## Tmem252 – Transmembrane protein 252, Mus musculus [Q8C353]

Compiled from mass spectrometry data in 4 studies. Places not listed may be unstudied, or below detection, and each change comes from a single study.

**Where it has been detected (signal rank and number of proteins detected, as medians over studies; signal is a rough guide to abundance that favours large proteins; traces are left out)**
- Hepa 1-6 cells  no. 450 of 6100 (2 studies, 240 to 670)
- kidney  no. 4200 of 6800 (1 study)

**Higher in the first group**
- ischemia-reperfusion injury vs sham, both on control diet, in kidney of male mice: quantified only in IRI control diet (n=3)